Title: cee-1 (Conserved Edge Expressed protein) in Caenorhabditis elegans [Q19824]

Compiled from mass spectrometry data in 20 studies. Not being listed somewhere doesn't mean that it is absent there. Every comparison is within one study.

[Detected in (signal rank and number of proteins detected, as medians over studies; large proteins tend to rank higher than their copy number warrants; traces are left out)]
young adult  rank 1300 of 5200 (2 studies, 990 to 1600)
embryo  rank 830 of 1900 (1 study)
larva  rank 1200 of 3300 (1 study)
whole organism  rank 1400 of 4500 (5 studies, 1200 to 2600)
whole animal  rank 1600 of 4700 (4 studies, 1200 to 2300)
dauer larva  rank 1400 of 3100 (1 study)
whole body  rank 2100 of 5100 (3 studies, 1800 to 2700)

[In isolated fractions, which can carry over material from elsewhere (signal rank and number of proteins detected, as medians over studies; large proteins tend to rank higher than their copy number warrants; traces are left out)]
whole animal, insoluble fraction  rank 830 of 3900 (1 study)

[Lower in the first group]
soluble fraction of lysate from non-synchronized hsp-17 deletion Caenorhabditis elegans heated at 37 °C | added Hsp17 vs no added chaperone | 1.5× (n=4)
whole adult C. elegans worms | daf-2(e1370) vs wild type, both at day 15 of adulthood | 1.8× (n=4)

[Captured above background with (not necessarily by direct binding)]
GFP-Trap pull-downs from Caenorhabditis elegans | GCN-1 pull-down vs N2 control | 3.5× (n=3)
streptavidin pull-downs of biotinylated proteins from whole L4/young adult Caenorhabditis elegans MP3 strain | SUTU-7::TurboID pull-down vs SEC-61.B TurboID control | 2.8× (n=3)
streptavidin pull-downs of biotinylated proteins from whole L4/young adult Caenorhabditis elegans MP3 strain | SUTU-7::TurboID pull-down in maco-1 mutant vs SEC-61.B TurboID control | 2.1× (n=3)